Pleurotus ostreatus PLEOSDRAFT_1077820 (60S ribosomal protein L37a)

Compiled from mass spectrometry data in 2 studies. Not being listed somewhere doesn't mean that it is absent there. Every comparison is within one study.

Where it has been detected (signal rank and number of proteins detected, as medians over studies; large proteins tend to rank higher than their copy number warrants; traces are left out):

cultured cells  no. 160 of 3500 (2 studies, 120 to 180)

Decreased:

xylose only vs glucose only as carbon source, in Pleurotus ostreatus mycelium grown in submerged culture: 2.3x (n=2)
30% glucose/70% xylose vs glucose only as carbon source, in Pleurotus ostreatus mycelium grown in submerged culture: 1.8x (n=2)